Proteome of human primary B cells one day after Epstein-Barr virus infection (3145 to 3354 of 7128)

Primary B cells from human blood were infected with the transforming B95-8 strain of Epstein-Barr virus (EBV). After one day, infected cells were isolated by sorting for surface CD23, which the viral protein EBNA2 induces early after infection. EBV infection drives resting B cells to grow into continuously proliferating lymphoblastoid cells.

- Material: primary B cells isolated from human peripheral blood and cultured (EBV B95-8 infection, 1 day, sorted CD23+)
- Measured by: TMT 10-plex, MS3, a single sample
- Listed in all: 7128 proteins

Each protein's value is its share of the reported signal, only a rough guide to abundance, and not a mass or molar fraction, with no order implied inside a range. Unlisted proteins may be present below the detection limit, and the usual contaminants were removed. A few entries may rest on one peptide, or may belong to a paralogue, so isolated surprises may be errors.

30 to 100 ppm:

| Gene | Accession | Description | Organism |
| --- | --- | --- | --- |
| ABCF3 | Q9NUQ8 | ATP-binding cassette sub-family F member 3 | Homo sapiens |
| ACSL3 | O95573 | Fatty acid CoA ligase Acsl3 | Homo sapiens |
| ADAM17 | P78536 | Disintegrin and metalloproteinase domain-containing protein 17 | Homo sapiens |
| AFG2B | Q9BVQ7 | ATPase family gene 2 protein homolog B | Homo sapiens |
| AIMP2 | Q13155 | Aminoacyl tRNA synthase complex-interacting multifunctional protein 2 | Homo sapiens |
| ALDH7A1 | P49419 | Alpha-aminoadipic semialdehyde dehydrogenase | Homo sapiens |
| ALG1 | Q9BT22 | Chitobiosyldiphosphodolichol beta-mannosyltransferase | Homo sapiens |
| ALKBH8 | Q96BT7 | tRNA (carboxymethyluridine(34)-5-O)-methyltransferase ALKBH8 | Homo sapiens |
| APOL2 | Q9BQE5 | Apolipoprotein L2 | Homo sapiens |
| ARHGAP18 | Q8N392 | Rho GTPase-activating protein 18 | Homo sapiens |
| ARMC6 | Q6NXE6 | Armadillo repeat-containing protein 6 | Homo sapiens |
| ARPC4 | P59998 | Actin-related protein 2/3 complex subunit 4 | Homo sapiens |
| ASPSCR1 | Q9BZE9 | Tether containing UBX domain for GLUT4 | Homo sapiens |
| ATAD2 | Q6PL18 | ATPase family AAA domain-containing protein 2 | Homo sapiens |
| ATF1 | P18846 | Cyclic AMP-dependent transcription factor ATF-1 | Homo sapiens |
| ATXN2 | Q99700 | Ataxin-2 | Homo sapiens |
| BAG6 | P46379 | Large proline-rich protein BAG6 | Homo sapiens |
| BLOC1S4 | Q9NUP1 | Biogenesis of lysosome-related organelles complex 1 subunit 4 | Homo sapiens |
| BORCS5 | Q969J3 | BLOC-1-related complex subunit 5 | Homo sapiens |
| BRD7 | Q9NPI1 | Bromodomain-containing protein 7 | Homo sapiens |
| BROX | Q5VW32 | BRO1 domain-containing protein BROX | Homo sapiens |
| BUD23 | O43709 | 18S rRNA (guanine-N(7))-methyltransferase | Homo sapiens |
| C2orf49 | Q9BVC5 | Ashwin | Homo sapiens |
| C3orf38 | Q5JPI3 | Uncharacterized protein C3orf38 | Homo sapiens |
| CBX4 | O00257 | E3 SUMO-protein ligase CBX4 | Homo sapiens |
| CBX5 | P45973 | Chromobox protein homolog 5 | Homo sapiens |
| CCR6 | P51684 | C-C chemokine receptor type 6 | Homo sapiens |
| CLEC3B | P05452 | Tetranectin | Homo sapiens |
| CMC4 | P56277 | Cx9C motif-containing protein 4 | Homo sapiens |
| CMSS1 | Q9BQ75 | Protein CMSS1 | Homo sapiens |
| CNOT6L | Q96LI5 | CCR4-NOT transcription complex subunit 6-like | Homo sapiens |
| CNTROB | Q8N137 | Centrobin | Homo sapiens |
| COG1 | Q8WTW3 | Conserved oligomeric Golgi complex subunit 1 | Homo sapiens |
| COG7 | P83436 | Conserved oligomeric Golgi complex subunit 7 | Homo sapiens |
| CRBN | Q96SW2 | Protein cereblon | Homo sapiens |
| CRYL1 | Q9Y2S2 | Lambda-crystallin homolog | Homo sapiens |
| CRYM | Q14894 | Ketimine reductase mu-crystallin | Homo sapiens |
| CSNK1G3 | Q9Y6M4 | Casein kinase I isoform gamma-3 | Homo sapiens |
| CSNK2B | P67870 | Casein kinase II subunit beta | Homo sapiens |
| CTBP2 | P56545 | C-terminal-binding protein 2 | Homo sapiens |
| CTC1 | Q2NKJ3 | CST complex subunit CTC1 | Homo sapiens |
| DDRGK1 | Q96HY6 | DDRGK domain-containing protein 1 | Homo sapiens |
| DDX49 | Q9Y6V7 | Probable ATP-dependent RNA helicase DDX49 | Homo sapiens |
| DOK1 | Q99704 | Docking protein 1 | Homo sapiens |
| DOT1L | Q8TEK3 | Histone-lysine N-methyltransferase, H3 lysine-79 specific | Homo sapiens |
| DPP8 | Q6V1X1 | Dipeptidyl peptidase 8 | Homo sapiens |
| DYNLL1 | P63167 | Dynein light chain 1, cytoplasmic | Homo sapiens |
| DYNLL2 | Q96FJ2 | Dynein light chain 2, cytoplasmic | Homo sapiens |
| EHBP1 | Q8NDI1 | EH domain-binding protein 1 | Homo sapiens |
| ELOB | Q15370 | Elongin-B | Homo sapiens |
| ERLIN1 | O75477 | Erlin-1 | Homo sapiens |
| ERO1A | Q96HE7 | ERO1-like protein alpha | Homo sapiens |
| EXOC6B | Q9Y2D4 | Exocyst complex component 6B | Homo sapiens |
| EXOG | Q9Y2C4 | Nuclease EXOG, mitochondrial | Homo sapiens |
| EXOSC8 | Q96B26 | Exosome complex component RRP43 | Homo sapiens |
| EXOSC9 | Q06265 | Exosome complex component RRP45 | Homo sapiens |
| FAM98A | Q8NCA5 | Protein FAM98A | Homo sapiens |
| FANCD2 | Q9BXW9 | Fanconi anemia group D2 protein | Homo sapiens |
| FASTKD5 | Q7L8L6 | FAST kinase domain-containing protein 5, mitochondrial | Homo sapiens |
| FERRY3 | Q9NQ89 | Ferry endosomal RAB5 effector complex subunit 3 | Homo sapiens |
| FMR1 | Q06787 | Fragile X messenger ribonucleoprotein 1 | Homo sapiens |
| GCC1 | Q96CN9 | GRIP and coiled-coil domain-containing protein 1 | Homo sapiens |
| GFUS | Q13630 | GDP-L-fucose synthase | Homo sapiens |
| GMPPB | Q9Y5P6 | Mannose-1-phosphate guanylyltransferase catalytic subunit beta | Homo sapiens |
| GNG7 | O60262 | Guanine nucleotide-binding protein G(I)/G(S)/G(O) subunit gamma-7 | Homo sapiens |
| GOLM2 | Q6P4E1 | Protein GOLM2 | Homo sapiens |
| GTF2A2 | P52657 | Transcription initiation factor IIA subunit 2 | Homo sapiens |
| H2AC7 | P20671 | Histone H2A type 1-D | Homo sapiens |
| HACD3 | Q9P035 | Very-long-chain (3R)-3-hydroxyacyl-CoA dehydratase 3 | Homo sapiens |
| HLA-DQA1 | P01909 | HLA class II histocompatibility antigen, DQ alpha 1 chain | Homo sapiens |
| HMOX2 | P30519 | Heme oxygenase 2 | Homo sapiens |
| IL4I1 | Q96RQ9 | L-amino-acid oxidase | Homo sapiens |
| IRF2BP1 | Q8IU81 | Interferon regulatory factor 2-binding protein 1 | Homo sapiens |
| IRGQ | Q8WZA9 | Immunity-related GTPase family Q protein | Homo sapiens |
| ISCU | Q9H1K1 | Iron-sulfur cluster assembly enzyme ISCU | Homo sapiens |
| ITCH | Q96J02 | E3 ubiquitin-protein ligase Itchy homolog | Homo sapiens |
| ITGA2B | P08514 | Integrin alpha-IIb | Homo sapiens |
| ITGB7 | P26010 | Integrin beta-7 | Homo sapiens |
| KBTBD8 | Q8NFY9 | Kelch repeat and BTB domain-containing protein 8 | Homo sapiens |
| KDM3A | Q9Y4C1 | Lysine-specific demethylase 3A | Homo sapiens |
| KIF3A | Q9Y496 | Kinesin-like protein KIF3A | Homo sapiens |
| LAMP2 | P13473 | Lysosome-associated membrane glycoprotein 2 | Homo sapiens |
| LAMTOR2 | Q9Y2Q5 | Ragulator complex protein LAMTOR2 | Homo sapiens |
| LANCL2 | Q9NS86 | LanC-like protein 2 | Homo sapiens |
| LILRB1 | Q8NHL6 | Leukocyte immunoglobulin-like receptor subfamily B member 1 | Homo sapiens |
| LRPAP1 | P30533 | Alpha-2-macroglobulin receptor-associated protein | Homo sapiens |
| LRSAM1 | Q6UWE0 | E3 ubiquitin-protein ligase LRSAM1 | Homo sapiens |
| MAP7D3 | Q8IWC1 | MAP7 domain-containing protein 3 | Homo sapiens |
| MAPKAPK2 | P49137 | MAP kinase-activated protein kinase 2 | Homo sapiens |
| MCRS1 | Q96EZ8 | Microspherule protein 1 | Homo sapiens |
| MECR | Q9BV79 | Enoyl-[acyl-carrier-protein] reductase, mitochondrial | Homo sapiens |
| MIB1 | Q86YT6 | E3 ubiquitin-protein ligase MIB1 | Homo sapiens |
| MLLT1 | Q03111 | Protein ENL | Homo sapiens |
| MRM1 | Q6IN84 | rRNA methyltransferase 1, mitochondrial | Homo sapiens |
| MRPL14 | Q6P1L8 | Large ribosomal subunit protein uL14m | Homo sapiens |
| MRPS18B | Q9Y676 | Small ribosomal subunit protein mS40 | Homo sapiens |
| MRPS30 | Q9NP92 | Large ribosomal subunit protein mL65 | Homo sapiens |
| MRPS9 | P82933 | Small ribosomal subunit protein uS9m | Homo sapiens |
| MRTFB | Q9ULH7 | Myocardin-related transcription factor B | Homo sapiens |
| MTERF4 | Q7Z6M4 | Transcription termination factor 4, mitochondrial | Homo sapiens |
| MTMR12 | Q9C0I1 | Myotubularin-related protein 12 | Homo sapiens |
| MTRES1 | Q9P0P8 | Mitochondrial transcription rescue factor 1 | Homo sapiens |
| MTX1 | Q13505 | Metaxin-1 | Homo sapiens |
| MVD | P53602 | Diphosphomevalonate decarboxylase | Homo sapiens |
| MYO9A | B2RTY4 | Unconventional myosin-IXa | Homo sapiens |
| NADSYN1 | Q6IA69 | Glutamine-dependent NAD(+) synthetase | Homo sapiens |
| NAXE | Q8NCW5 | NAD(P)H-hydrate epimerase | Homo sapiens |
| NCLN | Q969V3 | BOS complex subunit NCLN | Homo sapiens |
| NCOA6 | Q14686 | Nuclear receptor coactivator 6 | Homo sapiens |
| NDUFV2 | P19404 | NADH dehydrogenase [ubiquinone] flavoprotein 2, mitochondrial | Homo sapiens |
| NEDD9 | Q14511 | Enhancer of filamentation 1 | Homo sapiens |
| NF2 | P35240 | Merlin | Homo sapiens |
| NHP2 | Q9NX24 | H/ACA ribonucleoprotein complex subunit 2 | Homo sapiens |
| NOA1 | Q8NC60 | Nitric oxide-associated protein 1 | Homo sapiens |
| NOC4L | Q9BVI4 | Nucleolar complex protein 4 homolog | Homo sapiens |
| NOL7 | Q9UMY1 | U3 small nucleolar RNA-associated protein NOL7 | Homo sapiens |
| NOL9 | Q5SY16 | Polynucleotide 5'-hydroxyl-kinase NOL9 | Homo sapiens |
| NOP53 | Q9NZM5 | Ribosome biogenesis protein NOP53 | Homo sapiens |
| NRDE2 | Q9H7Z3 | Nuclear exosome regulator NRDE2 | Homo sapiens |
| NSUN4 | Q96CB9 | 5-cytosine rRNA methyltransferase NSUN4 | Homo sapiens |
| OAS2 | P29728 | 2'-5'-oligoadenylate synthase 2 | Homo sapiens |
| OAT | P04181 | Ornithine aminotransferase, mitochondrial | Homo sapiens |
| OCIAD1 | Q9NX40 | OCIA domain-containing protein 1 | Homo sapiens |
| ODR4 | Q5SWX8 | Protein odr-4 homolog | Homo sapiens |
| OSBPL9 | Q96SU4 | Oxysterol-binding protein-related protein 9 | Homo sapiens |
| P4HA1 | P13674 | Prolyl 4-hydroxylase subunit alpha-1 | Homo sapiens |
| PARP4 | Q9UKK3 | Protein mono-ADP-ribosyltransferase PARP4 | Homo sapiens |
| PARP9 | Q8IXQ6 | Protein mono-ADP-ribosyltransferase PARP9 | Homo sapiens |
| PAXX | Q9BUH6 | Protein PAXX | Homo sapiens |
| PCYOX1 | Q9UHG3 | Prenylcysteine oxidase 1 | Homo sapiens |
| PDE4DIP | Q5VU43 | Myomegalin | Homo sapiens |
| PECR | Q9BY49 | Peroxisomal trans-2-enoyl-CoA reductase | Homo sapiens |
| PHC2 | Q8IXK0 | Polyhomeotic-like protein 2 | Homo sapiens |
| PI4KB | Q9UBF8 | Phosphatidylinositol 4-kinase beta | Homo sapiens |
| PKIG | Q9Y2B9 | cAMP-dependent protein kinase inhibitor gamma | Homo sapiens |
| POLD3 | Q15054 | DNA polymerase delta subunit 3 | Homo sapiens |
| PPAT | Q06203 | Amidophosphoribosyltransferase | Homo sapiens |
| PPP4R1 | Q8TF05 | Serine/threonine-protein phosphatase 4 regulatory subunit 1 | Homo sapiens |
| PRDX5 | P30044 | Peroxiredoxin-5, mitochondrial | Homo sapiens |
| PSMA2 | P25787 | Proteasome subunit alpha type-2 | Homo sapiens |
| PSMD4 | P55036 | 26S proteasome non-ATPase regulatory subunit 4 | Homo sapiens |
| PSME3 | P61289 | Proteasome activator complex subunit 3 | Homo sapiens |
| PTBP1 | P26599 | Polypyrimidine tract-binding protein 1 | Homo sapiens |
| PTGR3 | Q8N4Q0 | Prostaglandin reductase 3 | Homo sapiens |
| PYCR2 | Q96C36 | Pyrroline-5-carboxylate reductase 2 | Homo sapiens |
| RAD23B | P54727 | UV excision repair protein RAD23 homolog B | Homo sapiens |
| RALA | P11233 | Ras-related protein Ral-A | Homo sapiens |
| RALB | P11234 | Ras-related protein Ral-B | Homo sapiens |
| RAP2B | P61225 | Ras-related protein Rap-2b | Homo sapiens |
| RCC1 | P18754 | Regulator of chromosome condensation | Homo sapiens |
| RDH11 | Q8TC12 | Retinol dehydrogenase 11 | Homo sapiens |
| RFC5 | P40937 | Replication factor C subunit 5 | Homo sapiens |
| RGS3 | P49796 | Regulator of G-protein signaling 3 | Homo sapiens |
| RHOG | P84095 | Rho-related GTP-binding protein RhoG | Homo sapiens |
| RNPC3 | Q96LT9 | RNA-binding region-containing protein 3 | Homo sapiens |
| RPA3 | P35244 | Replication protein A 14 kDa subunit | Homo sapiens |
| RPL37 | P61927 | Large ribosomal subunit protein eL37 | Homo sapiens |
| RRAGD | Q9NQL2 | Ras-related GTP-binding protein D | Homo sapiens |
| SAMD1 | Q6SPF0 | Sterile alpha motif domain-containing protein 1 | Homo sapiens |
| SEC22B | O75396 | Vesicle-trafficking protein SEC22b | Homo sapiens |
| SEC24D | O94855 | Protein transport protein Sec24D | Homo sapiens |
| SEC61A1 | P61619 | Protein transport protein Sec61 subunit alpha isoform 1 | Homo sapiens |
| SELP | P16109 | P-selectin | Homo sapiens |
| SEPSECS | Q9HD40 | O-phosphoseryl-tRNA(Sec) selenium transferase | Homo sapiens |
| SLC25A5 | P05141 | ADP/ATP translocase 2 | Homo sapiens |
| SLX9 | Q9NSI2 | Ribosome biogenesis protein SLX9 homolog | Homo sapiens |
| SMAD4 | Q13485 | Mothers against decapentaplegic homolog 4 | Homo sapiens |
| SMARCB1 | Q12824 | SWI/SNF-related matrix-associated actin-dependent regulator of chromatin subfamily B member 1 | Homo sapiens |
| SMG9 | Q9H0W8 | Nonsense-mediated mRNA decay factor SMG9 | Homo sapiens |
| SMN1 | Q16637 | Survival motor neuron protein | Homo sapiens |
| SNAPC4 | Q5SXM2 | snRNA-activating protein complex subunit 4 | Homo sapiens |
| SNRPD3 | P62318 | Small nuclear ribonucleoprotein Sm D3 | Homo sapiens |
| SNX18 | Q96RF0 | Sorting nexin-18 | Homo sapiens |
| SP4 | Q02446 | Transcription factor Sp4 | Homo sapiens |
| SPECC1 | Q5M775 | Cytospin-B | Homo sapiens |
| STK3 | Q13188 | Serine/threonine-protein kinase 3 | Homo sapiens |
| STUB1 | Q9UNE7 | E3 ubiquitin-protein ligase CHIP | Homo sapiens |
| SUN1 | O94901 | SUN domain-containing protein 1 | Homo sapiens |
| TAF11 | Q15544 | Transcription initiation factor TFIID subunit 11 | Homo sapiens |
| TAF3 | Q5VWG9 | Transcription initiation factor TFIID subunit 3 | Homo sapiens |
| TBC1D2B | Q9UPU7 | TBC1 domain family member 2B | Homo sapiens |
| TBCE | Q15813 | Tubulin-specific chaperone E | Homo sapiens |
| TCF3 | P15923 | Transcription factor E2-alpha | Homo sapiens |
| TENT2 | Q6PIY7 | Poly(A) RNA polymerase GLD2 | Homo sapiens |
| TFRC | P02786 | Transferrin receptor protein 1 | Homo sapiens |
| TIA1 | P31483 | Cytotoxic granule associated RNA binding protein TIA1 | Homo sapiens |
| TIMM21 | Q9BVV7 | Mitochondrial import inner membrane translocase subunit Tim21 | Homo sapiens |
| TIMM8A | O60220 | Mitochondrial import inner membrane translocase subunit Tim8 A | Homo sapiens |
| TM9SF4 | Q92544 | Transmembrane 9 superfamily member 4 | Homo sapiens |
| TMEM209 | Q96SK2 | Transmembrane protein 209 | Homo sapiens |
| TMT1A | Q9H8H3 | Thiol S-methyltransferase TMT1A | Homo sapiens |
| TNPO2 | O14787 | Transportin-2 | Homo sapiens |
| TOE1 | Q96GM8 | Target of EGR1 protein 1 | Homo sapiens |
| TRAFD1 | O14545 | TRAF-type zinc finger domain-containing protein 1 | Homo sapiens |
| TRNAU1AP | Q9NX07 | tRNA selenocysteine 1-associated protein 1 | Homo sapiens |
| TRX2 | P25214 | Triplex capsid protein 2 | Epstein-Barr virus |
| TTF1 | Q15361 | Transcription termination factor 1 | Homo sapiens |
| TUBB1 | Q9H4B7 | Tubulin beta-1 chain | Homo sapiens |
| UBE4A | Q14139 | Ubiquitin conjugation factor E4 A | Homo sapiens |
| URB1 | O60287 | Nucleolar pre-ribosomal-associated protein 1 | Homo sapiens |
| USP28 | Q96RU2 | Ubiquitin carboxyl-terminal hydrolase 28 | Homo sapiens |
| VAC14 | Q08AM6 | Protein VAC14 homolog | Homo sapiens |
| VAMP2 | P63027 | Vesicle-associated membrane protein 2 | Homo sapiens |
| VTI1A | Q96AJ9 | Vesicle transport through interaction with t-SNAREs homolog 1A | Homo sapiens |
| ZBED1 | O96006 | E3 SUMO-protein ligase ZBED1 | Homo sapiens |
| ZCCHC9 | Q8N567 | Zinc finger CCHC domain-containing protein 9 | Homo sapiens |
| ZGPAT | Q8N5A5 | Zinc finger CCCH-type with G patch domain-containing protein | Homo sapiens |
| ZMYM4 | Q5VZL5 | Zinc finger MYM-type protein 4 | Homo sapiens |
| ZNF652 | Q9Y2D9 | Zinc finger protein 652 | Homo sapiens |
| ZNF865 | P0CJ78 | Zinc finger protein 865 | Homo sapiens |